GLB1 Beta-galactosidase in Callithrix jacchus [F7E3K2]

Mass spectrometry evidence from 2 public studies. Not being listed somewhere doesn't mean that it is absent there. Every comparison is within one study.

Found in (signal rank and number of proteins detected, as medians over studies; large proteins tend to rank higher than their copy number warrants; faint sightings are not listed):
testis	rank 620 of 2500 (1 study)
testicular peritubular cells	rank 1400 of 2200 (1 study)

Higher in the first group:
bleomycin (25 µg/ml, 24 h, analysed after 10 days) vs DMSO vehicle [immortalized marmoset testicular peritubular cells (iMKTPC) in culture]: 3-fold (n=4)